ATP2A1 – Uncharacterized protein in Equus caballus

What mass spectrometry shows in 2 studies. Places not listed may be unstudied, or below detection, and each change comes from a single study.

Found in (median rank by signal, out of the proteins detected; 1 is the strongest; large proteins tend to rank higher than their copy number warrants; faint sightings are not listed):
* left atrium [rank 650 of 4500 (1 study)]
* right atrium [rank 920 of 4800 (1 study)]
* right ventricle [rank 900 of 4600 (1 study)]
* left ventricle [rank 940 of 4500 (1 study)]
* deep digital flexor tendon [rank 1300 of 3900 (1 study)]
* common digital extensor tendon [rank 1400 of 3800 (1 study)]
* superficial digital flexor tendon [rank 1700 of 4600 (1 study)]